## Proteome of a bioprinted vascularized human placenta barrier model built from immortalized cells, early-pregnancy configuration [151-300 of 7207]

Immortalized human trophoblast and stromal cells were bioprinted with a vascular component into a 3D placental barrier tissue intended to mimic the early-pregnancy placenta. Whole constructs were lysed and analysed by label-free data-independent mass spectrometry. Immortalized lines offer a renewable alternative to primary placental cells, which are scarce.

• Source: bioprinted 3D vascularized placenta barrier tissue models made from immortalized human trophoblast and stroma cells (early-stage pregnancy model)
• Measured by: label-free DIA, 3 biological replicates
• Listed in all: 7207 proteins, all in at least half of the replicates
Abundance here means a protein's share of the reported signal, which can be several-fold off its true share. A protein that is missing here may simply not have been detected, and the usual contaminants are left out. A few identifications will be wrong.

• HSPA1B Heat shock 70 kDa protein 1B: 0.11%
• RPN2 Dolichyl-diphosphooligosaccharide--protein glycosyltransferase subunit 2: 0.11%
• ATIC Bifunctional purine biosynthesis protein ATIC: 0.11%
• MPI Mannose-6-phosphate isomerase: 0.11%
• YWHAQ 14-3-3 protein theta: 0.11%
• DDB1 DNA damage-binding protein 1: 0.11%
• MME Neprilysin: 0.11%
• TXNRD1 Thioredoxin reductase 1, cytoplasmic: 0.11%
• EIF3A Eukaryotic translation initiation factor 3 subunit A: 0.11%
• IARS1 Isoleucine--tRNA ligase, cytoplasmic: 0.11%
• DARS1 Aspartate--tRNA ligase, cytoplasmic: 0.11%
• RARS1 Arginine--tRNA ligase, cytoplasmic: 0.1%
• PDCD6IP Programmed cell death 6-interacting protein: 0.1%
• IDH2 Isocitrate dehydrogenase [NADP], mitochondrial: 0.1%
• APMAP Adipocyte plasma membrane-associated protein: 0.1%
• GCN1 Stalled ribosome sensor GCN1: 0.1%
• RAB7A Ras-related protein Rab-7a: 0.1%
• COL1A1 Collagen alpha-1(I) chain: 0.1%
• CNDP2 Cytosolic non-specific dipeptidase: 0.1%
• HYOU1 Hypoxia up-regulated protein 1: 0.1%
• EIF4A1 Eukaryotic initiation factor 4A-I: 0.098%
• PAICS Bifunctional phosphoribosylaminoimidazole carboxylase/phosphoribosylaminoimidazole succinocarboxamide synthetase: 0.097%
• SLC2A3 Solute carrier family 2, facilitated glucose transporter member 3: 0.097%
• PSMD6 26S proteasome non-ATPase regulatory subunit 6: 0.097%
• CD59 CD59 glycoprotein: 0.097%
• ILF3 Interleukin enhancer-binding factor 3: 0.096%
• JUP Junction plakoglobin: 0.096%
• VPS13C Intermembrane lipid transfer protein VPS13C: 0.096%
• TFRC Transferrin receptor protein 1: 0.095%
• CUL2 Cullin-2: 0.095%
• CAVIN1 Caveolae-associated protein 1: 0.095%
• MTHFD1 C-1-tetrahydrofolate synthase, cytoplasmic: 0.094%
• DYSF Dysferlin: 0.094%
• HNRNPK Heterogeneous nuclear ribonucleoprotein K: 0.093%
• RPS3A Small ribosomal subunit protein eS1: 0.093%
• PGM1 Phosphoglucomutase-1: 0.093%
• EIF2S1 Eukaryotic translation initiation factor 2 subunit 1: 0.092%
• SLC25A3 Solute carrier family 25 member 3: 0.091%
• LAMB1 Laminin subunit beta-1: 0.091%
• DPYSL2 Dihydropyrimidinase-related protein 2: 0.09%
• SUPT6H Transcription elongation factor SPT6: 0.09%
• AHCY Adenosylhomocysteinase: 0.09%
• ANXA4 Annexin A4: 0.09%
• COPB1 Coatomer subunit beta: 0.09%
• MYH10 Myosin-10: 0.09%
• RTN4 Reticulon-4: 0.09%
• VAT1 Synaptic vesicle membrane protein VAT-1 homolog: 0.089%
• RPL6 Large ribosomal subunit protein eL6: 0.088%
• YWHAB 14-3-3 protein beta/alpha: 0.088%
• ITGB4 Integrin beta-4: 0.088%
• PCNA Proliferating cell nuclear antigen: 0.087%
• PSMD11 26S proteasome non-ATPase regulatory subunit 11: 0.087%
• RPL4 Large ribosomal subunit protein uL4: 0.086%
• SLC2A1 Solute carrier family 2, facilitated glucose transporter member 1: 0.086%
• GSTP1 Glutathione S-transferase P: 0.085%
• CFAP20 Cilia- and flagella-associated protein 20: 0.085%
• XPO1 Exportin-1: 0.084%
• PSMC2 26S proteasome regulatory subunit 7: 0.084%
• SF3B3 Splicing factor 3B subunit 3: 0.084%
• CCT6A T-complex protein 1 subunit zeta: 0.084%
• H3C1 Histone H3.1: 0.084%
• GSTO1 Glutathione S-transferase omega-1: 0.084%
• RPL7A Large ribosomal subunit protein eL8: 0.083%
• HDLBP Vigilin: 0.083%
• UGGT1 UDP-glucose:glycoprotein glucosyltransferase 1: 0.083%
• CDC42 Cell division control protein 42 homolog: 0.083%
• PPP2R1A Serine/threonine-protein phosphatase 2A 65 kDa regulatory subunit A alpha isoform: 0.082%
• PSMD2 26S proteasome non-ATPase regulatory subunit 2: 0.082%
• PTBP1 Polypyrimidine tract-binding protein 1: 0.082%
• GFPT1 Glutamine--fructose-6-phosphate aminotransferase [isomerizing] 1: 0.082%
• PLOD1 Procollagen-lysine,2-oxoglutarate 5-dioxygenase 1: 0.082%
• TXNDC5 Thioredoxin domain-containing protein 5: 0.082%
• LGALS1 Galectin-1: 0.081%
• RRBP1 Ribosome-binding protein 1: 0.081%
• ATP2A2 Sarcoplasmic/endoplasmic reticulum calcium ATPase 2: 0.08%
• LMAN2 Vesicular integral-membrane protein VIP36: 0.08%
• RPSA Small ribosomal subunit protein uS2: 0.08%
• BSG Basigin: 0.08%
• RNH1 Ribonuclease inhibitor: 0.08%
• SSB Lupus La protein: 0.079%
• FBLN1 Fibulin-1: 0.079%
• LAMC1 Laminin subunit gamma-1: 0.079%
• ARHGDIA Rho GDP-dissociation inhibitor 1: 0.079%
• NLRP2 NACHT, LRR and PYD domains-containing protein 2: 0.078%
• RPS9 Small ribosomal subunit protein uS4: 0.078%
• SNRNP200 U5 small nuclear ribonucleoprotein 200 kDa helicase: 0.077%
• RPS2 Small ribosomal subunit protein uS5: 0.077%
• RCC2 Protein RCC2: 0.077%
• PSMD1 26S proteasome non-ATPase regulatory subunit 1: 0.077%
• PLOD2 Procollagen-lysine,2-oxoglutarate 5-dioxygenase 2: 0.076%
• RPS7 Small ribosomal subunit protein eS7: 0.076%
• FSCN1 Fascin: 0.076%
• QARS1 Glutamine--tRNA ligase: 0.076%
• CAPN1 Calpain-1 catalytic subunit: 0.076%
• LARS1 Leucine--tRNA ligase, cytoplasmic: 0.075%
• HNRNPA2B1 Heterogeneous nuclear ribonucleoproteins A2/B1: 0.075%
• EIF2S3 Eukaryotic translation initiation factor 2 subunit 3: 0.075%
• AARS1 Alanine--tRNA ligase, cytoplasmic: 0.075%
• RPL7 Large ribosomal subunit protein uL30: 0.075%
• PSMD13 26S proteasome non-ATPase regulatory subunit 13: 0.075%
• P4HA1 Prolyl 4-hydroxylase subunit alpha-1: 0.074%
• FLNC Filamin-C: 0.074%
• HSPG2 Basement membrane-specific heparan sulfate proteoglycan core protein: 0.074%
• RPS8 Small ribosomal subunit protein eS8: 0.074%
• ARPC2 Actin-related protein 2/3 complex subunit 2: 0.073%
• CAPN2 Calpain-2 catalytic subunit: 0.073%
• ACO2 Aconitate hydratase, mitochondrial: 0.073%
• COPB2 Coatomer subunit beta': 0.073%
• CS Citrate synthase, mitochondrial: 0.073%
• COPG1 Coatomer subunit gamma-1: 0.073%
• LTA4H Leukotriene A-4 hydrolase: 0.072%
• CCDC22 Coiled-coil domain-containing protein 22: 0.072%
• SEPTIN2 Septin-2: 0.072%
• PTGES3 Prostaglandin E synthase 3: 0.072%
• UBR4 E3 ubiquitin-protein ligase UBR4: 0.072%
• PHGDH D-3-phosphoglycerate dehydrogenase: 0.072%
• ITGA6 Integrin alpha-6: 0.071%
• TKT Transketolase: 0.071%
• CTSB Cathepsin B: 0.071%
• ARCN1 Coatomer subunit delta: 0.071%
• ARHGDIB Rho GDP-dissociation inhibitor 2: 0.071%
• WARS1 Tryptophan--tRNA ligase, cytoplasmic: 0.071%
• PYGL Glycogen phosphorylase, liver form: 0.069%
• SHMT2 Serine hydroxymethyltransferase, mitochondrial: 0.069%
• ANXA7 Annexin A7: 0.069%
• CLIC4 Chloride intracellular channel protein 4: 0.069%
• ACTR2 Actin-related protein 2: 0.068%
• CTPS1 CTP synthase 1: 0.068%
• PRDX2 Peroxiredoxin-2: 0.068%
• PPIA Peptidyl-prolyl cis-trans isomerase A: 0.067%
• FKBP4 Peptidyl-prolyl cis-trans isomerase FKBP4: 0.067%
• TARS1 Threonine--tRNA ligase 1, cytoplasmic: 0.067%
• ANXA11 Annexin A11: 0.067%
• DNM1L Dynamin-1-like protein: 0.066%
• ACTR3 Actin-related protein 3: 0.066%
• APOE Apolipoprotein E: 0.066%
• RPS27A Ubiquitin-ribosomal protein eS31 fusion protein: 0.066%
• GART Trifunctional purine biosynthetic protein adenosine-3: 0.066%
• SARS1 Serine--tRNA ligase, cytoplasmic: 0.065%
• RPL10A Large ribosomal subunit protein uL1: 0.065%
• EIF3B Eukaryotic translation initiation factor 3 subunit B: 0.065%
• NARS1 Asparagine--tRNA ligase, cytoplasmic: 0.064%
• CTSD Cathepsin D: 0.064%
• SEPTIN9 Septin-9: 0.064%
• PRPF8 Pre-mRNA-processing-splicing factor 8: 0.063%
• RPL5 Large ribosomal subunit protein uL18: 0.063%
• EIF4G1 Eukaryotic translation initiation factor 4 gamma 1: 0.063%
• ITGA5 Integrin alpha-5: 0.063%
• DHX15 ATP-dependent RNA helicase DHX15: 0.063%
• LMAN1 Protein ERGIC-53: 0.062%